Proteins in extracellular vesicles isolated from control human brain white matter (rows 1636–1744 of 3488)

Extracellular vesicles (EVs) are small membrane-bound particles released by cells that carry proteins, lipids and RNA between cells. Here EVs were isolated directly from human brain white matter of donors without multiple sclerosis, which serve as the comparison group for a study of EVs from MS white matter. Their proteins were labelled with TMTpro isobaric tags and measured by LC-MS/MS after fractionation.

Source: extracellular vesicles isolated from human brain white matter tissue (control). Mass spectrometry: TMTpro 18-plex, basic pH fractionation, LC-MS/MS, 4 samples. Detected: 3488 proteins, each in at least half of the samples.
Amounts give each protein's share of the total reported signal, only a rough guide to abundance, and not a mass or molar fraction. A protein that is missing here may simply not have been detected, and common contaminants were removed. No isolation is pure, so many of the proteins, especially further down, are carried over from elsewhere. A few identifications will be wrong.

gene,name,abundance (ppm),usual_location
SLC25A1,"Tricarboxylate transport protein, mitochondrial",84,mitochondrion
ARCN1,Coatomer subunit delta,84,cytoplasm and Golgi
FCER1G,High affinity immunoglobulin epsilon receptor subunit gamma,84,cell membrane
LRRC4B,Leucine-rich repeat-containing protein 4B,84,membrane and presynaptic cell membrane
INPP1,Inositol polyphosphate 1-phosphatase,83,
CES1,Liver carboxylesterase 1,83,endoplasmic reticulum and cytoplasm
RPL6,Large ribosomal subunit protein eL6,83,cytoplasm and cytosol
PPA2,"Inorganic pyrophosphatase 2, mitochondrial",83,mitochondrion
SUCLG2,"Succinate--CoA ligase [GDP-forming] subunit beta, mitochondrial",83,mitochondrion
UBE2M,NEDD8-conjugating enzyme Ubc12,83,
JUP,Junction plakoglobin,83,cell junction and adherens junction
RALB,Ras-related protein Ral-B,83,cell membrane and midbody
SEC14L2,"SEC14-like 2 (S. cerevisiae), isoform CRA_c",83,
INPP4A,Inositol polyphosphate-4-phosphatase type I A,83,early endosome membrane and recycling endosome membrane
TSPAN6,Tetraspanin-6,83,membrane
ETF1,Eukaryotic peptide chain release factor subunit 1,83,
JAM3,Junctional adhesion molecule C,83,cell membrane and cell junction
ISOC1,Isochorismatase domain-containing protein 1,83,
SNX1,Sorting nexin-1,83,endosome membrane and Golgi
HYOU1,Hypoxia up-regulated protein 1,82,endoplasmic reticulum
WFS1,Wolframin,82,
SLC14A1,Urea transporter 1,82,cell membrane and basolateral cell membrane
DNAJB1,DnaJ homolog subfamily B member 1,82,
TGM2,Protein-glutamine gamma-glutamyltransferase 2,82,cytoplasm and cytosol
NPC2,Epididymal secretory protein E1,82,
JCHAIN,Immunoglobulin J chain,82,
RPL27A,60S ribosomal protein L27a,82,
ABI1,Abl interactor 1,82,cytoplasm and nucleus
SLC27A4,Long-chain fatty acid transport protein 4,82,endoplasmic reticulum
BCAS3,BCAS3 microtubule associated cell migration factor,82,nucleus and cytoplasm
PPP1R12B,Protein phosphatase 1 regulatory subunit 12B,82,cytoplasm and cytoskeleton
SLC7A1,High affinity cationic amino acid transporter 1,81,cell membrane
GNPDA2,Glucosamine-6-phosphate deaminase 2,81,cytoplasm
HNRNPR,Heterogeneous nuclear ribonucleoprotein R,81,nucleus and microsome
GGH,Gamma-glutamyl hydrolase,81,secreted and extracellular space
CTPS1,CTP synthase 1,81,cytoplasm and cytosol
CYB5R2,NADH-cytochrome b5 reductase 2,81,
METTL26,Methyltransferase-like 26,81,
VPS11,Vacuolar protein sorting-associated protein 11 homolog,81,endosome and late endosome membrane
MTSS2,Protein MTSS 2,81,cytoplasm and cell projection
UBQLN1,Ubiquilin-1,80,cytoplasm and nucleus
CDV3,Protein CDV3 homolog,80,cytoplasm
LRG1,Leucine-rich alpha-2-glycoprotein,80,secreted
CLASP1,CLIP-associating protein 1,80,cytoplasm and cytoskeleton
CHI3L1,Chitinase-3-like protein 1,80,secreted and extracellular space
NLN,"Neurolysin, mitochondrial",80,mitochondrion and cytoplasm
TNS1,Tensin-1,80,
PYGL,"Alpha-1,4 glucan phosphorylase",80,
APIP,Methylthioribulose-1-phosphate dehydratase,80,cytoplasm
CPNE4,Copine-4,80,
AK2,"Adenylate kinase 2, mitochondrial",79,mitochondrion
CAB39L,Calcium-binding protein 39-like,79,
PSMD7,26S proteasome non-ATPase regulatory subunit 7,79,
RAB23,Ras-related protein Rab-23,79,cell membrane and cytoplasm
GLG1,Golgi apparatus protein 1,79,Golgi and cytoplasm
GET3,ATPase GET3,79,cytoplasm and endoplasmic reticulum
PKIA,cAMP-dependent protein kinase inhibitor alpha,79,
TOM1,Target of Myb1 membrane trafficking protein,79,cytoplasm and endosome membrane
NECAB2,N-terminal EF-hand calcium-binding protein 2,78,cytoplasm and cell projection
ADAP1,Arf-GAP with dual PH domain-containing protein 1,78,nucleus and cytoplasm
CYBRD1,Plasma membrane ascorbate-dependent reductase CYBRD1,78,cell membrane and apical cell membrane
EFHD1,EF-hand domain-containing protein D1,78,mitochondrion
PLSCR3,Phospholipid scramblase 3,78,mitochondrion and nucleus
WASHC4,WASH complex subunit 4,78,early endosome
EXOC4,Exocyst complex component 4,77,midbody and midbody ring
HDAC11,Histone deacetylase 11,77,
TXNDC12,Thioredoxin domain-containing protein 12,77,endoplasmic reticulum
SERPINE2,Glia-derived nexin,77,secreted and extracellular space
NIPSNAP3B,Protein NipSnap homolog 3B,77,
RGMA,Repulsive guidance molecule A,77,cell membrane
HPCA,Neuron-specific calcium-binding protein hippocalcin,77,cytoplasm and cytosol
FKBP15,FK506-binding protein 15,77,cytoplasm and cell projection
CAV1,Caveolin,77,
RPL3,Large ribosomal subunit protein uL3,77,nucleus and nucleolus
STX8,Syntaxin-8,77,membrane
RABEP1,Rab GTPase-binding effector protein 1,77,cytoplasm and early endosome
UBE2K,Ubiquitin-conjugating enzyme E2 K,77,cytoplasm
BBOX1,Gamma-butyrobetaine dioxygenase,77,cytoplasm
PSMD6,26S proteasome non-ATPase regulatory subunit 6,76,
RPL7,60S ribosomal protein L7,76,
DIRAS2,GTP-binding protein Di-Ras2,76,cell membrane
DYNLRB1,Dynein light chain roadblock-type 1,76,
ACSS3,Propionate--CoA ligase,76,
MACROH2A1,Core histone macro-H2A.1,76,nucleus and chromosome
NQO2,Ribosyldihydronicotinamide dehydrogenase [quinone],76,
SPAG9,C-Jun-amino-terminal kinase-interacting protein 4,76,cytoplasm and perinuclear region
ISCU,"Iron-sulfur cluster assembly enzyme ISCU, mitochondrial",76,
CYRIA,CYFIP-related Rac1 interactor A,76,membrane
COL18A1,Collagen alpha-1(XVIII) chain,76,secreted and extracellular space
CLDND1,Claudin domain-containing protein 1,76,
SNX2,Sorting nexin-2,76,early endosome membrane and cell projection
RPL7A,Large ribosomal subunit protein eL8,76,cytoplasm
DDX6,Probable ATP-dependent RNA helicase DDX6,75,cytoplasm and p-body
CBR4,3-oxoacyl-[acyl-carrier-protein] reductase,75,mitochondrion
NECAP1,Adaptin ear-binding coat-associated protein 1,75,
PIN1,Peptidyl-prolyl cis-trans isomerase NIMA-interacting 1,75,nucleus and cytoplasm
KIF2A,Kinesin-like protein,75,
PRDX4,Peroxiredoxin-4,75,
C2CD5,C2 domain-containing protein 5,75,cytoplasmic vesicle membrane and cytoplasm
RPL11,60S ribosomal protein L11,75,
SNRPB,Small nuclear ribonucleoprotein-associated proteins B and B',75,cytoplasm and cytosol
ARF6,ADP-ribosylation factor 6,75,cytoplasm and cytosol
CDK5,Cyclin-dependent kinase 5,74,cytoplasm and nucleus
ERI3,ERI1 exoribonuclease 3,74,
NDUFA7,NADH dehydrogenase [ubiquinone] 1 alpha subcomplex subunit 7,74,mitochondrion
JPT1,Jupiter microtubule associated homolog 1,74,nucleus and cytoplasm
CPQ,Carboxypeptidase Q,74,endoplasmic reticulum and Golgi
ATXN10,Ataxin-10,74,cytoplasm and perinuclear region
SGCD,Delta-sarcoglycan,74,cell membrane and sarcolemma